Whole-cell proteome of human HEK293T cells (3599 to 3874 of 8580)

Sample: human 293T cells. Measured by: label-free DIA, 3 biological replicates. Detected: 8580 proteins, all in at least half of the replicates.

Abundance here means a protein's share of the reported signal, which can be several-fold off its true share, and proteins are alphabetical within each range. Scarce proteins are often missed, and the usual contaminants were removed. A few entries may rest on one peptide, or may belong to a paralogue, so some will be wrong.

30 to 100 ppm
- Cofactor required for Sp1 transcriptional activation subunit 6 (A0A1W2PRB8)
- ACTN4
- AGTRAP
- AKAP8
- AKAP9
- ALDH5A1
- ALDH6A1
- APBB1
- ARF6
- ARHGEF11
- ARID3B
- ARMC8
- BBLN
- C19orf25
- C19orf53
- C2orf49
- C5orf22
- C9orf78
- CAMK1D
- CANT1
- CAPN3
- CCNT2
- CD99L2
- CDC20
- CDC42EP1
- CDK5RAP3
- CEP135
- CHCHD10
- CHEK2
- CLDND1
- CLN6
- COG4
- COQ8A
- COX11
- CROCC
- CTNND1
- CUL5
- CYBA
- DDX31
- DHX8
- DMXL1
- DPCD
- DSP
- EIF4ENIF1
- EPN1
- EPN2
- EPPK1
- EXOC8
- FAM76B
- FASTKD2
- FKBP15
- FNTB
- GBE1
- GGPS1
- GOLGA2
- GOLGA3
- GOPC
- GPD1L
- HIRIP3
- HPCAL1
- HPDL
- IAH1
- IFIT5
- INTS14
- IRAK1
- JAM3
- KCTD15
- LDAF1
- LENG1
- LSG1
- MAX
- MECP2
- MED4
- MEN1
- MLLT11
- MPZL1
- MRPS14
- MRPS15
- MSL1
- MT-ND2
- MTRR
- MXRA7
- MYO1B
- MYO6
- MYSM1
- NCAPH2
- NCK1
- NCR3LG1
- NDC1
- NDUFB7
- NDUFV3
- NFKB1
- NFKBIB
- NHEJ1
- NOL12
- NPC1
- NQO2
- NRF1
- NSMCE4A
- NUDT15
- NUDT4
- OARD1
- OBI1
- ORC5
- OXCT1
- P4HTM
- PAIP2
- PCF11
- PCNT
- PHF10
- PHF14
- PHF8
- PIGT
- PIK3R4
- PIKFYVE
- PIP4K2C
- PIP4P1
- PITHD1
- PKP2
- PLCL1
- POLR2K
- POLR3B
- POP4
- POU2F1
- PPP6R1
- PRCP
- PRKAB1
- PRKG1
- PRORP
- PRPSAP1
- PTK2
- QRICH1
- QSOX2
- RABL3
- RAC3
- RAD54L2
- RAP2C
- RBM27
- RCOR3
- RHOB
- RIOK2
- RMDN3
- RNF113A
- ROCK1
- RPUSD2
- RRP36
- RTF2
- SAC3D1
- SALL1
- SCAF11
- SEPTIN3
- SETD2
- SETD7
- SFT2D1
- SH3BGRL3
- SH3PXD2A
- SKP2
- SLC25A1
- SLC25A31
- SLC37A4
- SLC4A2
- SLC5A6
- SNX8
- SRA1
- SRFBP1
- SRXN1
- STX8
- SURF6
- SZRD1
- TAF12
- TAF2
- TATDN1
- TEPSIN
- TMEM161A
- TMEM167A
- TMOD2
- TMX4
- TRIM27
- TRNT1
- TSC2
- TSEN15
- TSPYL2
- TTC19
- TYW1
- U2AF1L4
- UBE2E1
- UBE2H
- UBE3A
- UCHL1
- UQCC1
- USP48
- VAC14
- VKORC1L1
- VPS16
- VPS26B
- WIZ
- XIAP
- XPO4
- XPO7
- YAP1
- ZBTB7A
- ZNF135
- ZNHIT6
- ZRSR2

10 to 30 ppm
- ABHD10
- AFG2B
- ARG2
- ATP13A1
- BCKDHA
- BRCC3
- CCDC86
- CDK2AP1
- COQ9
- CRLF3
- CWC25
- DAP
- DEGS1
- ECSIT
- EEFSEC
- FAHD2A
- GNL3L
- GRIPAP1
- GRN
- GTPBP6
- HINT3
- HSPA2
- HTATIP2
- ISG15
- L2HGDH
- LIMS1
- MED23
- MOCS3
- NEK3
- NT5C3A
- NUDCD3
- OSBPL8
- PARG
- PBX1
- PDF
- PGM2L1
- PHRF1
- PICK1
- PLXNA2
- PODXL
- POLR2L
- POLR3G
- PPCS
- PPFIBP1
- PPIC
- PRPF38A
- PTBP2
- PTP4A2
- RELCH
- RHOT2
- RNASEH2B
- RPS19BP1
- SKIC2
- SNCB
- SPR
- SRCAP
- STK10
- STK3
- TAF5
- TIMM29
- TPM2
- TSC22D1
- TSPAN15
- TUBGCP3
- TUBGCP4
- UBL7
- UNC119B
- USF3
- WASL
- XRCC4
- ZC3H13
- ZNF579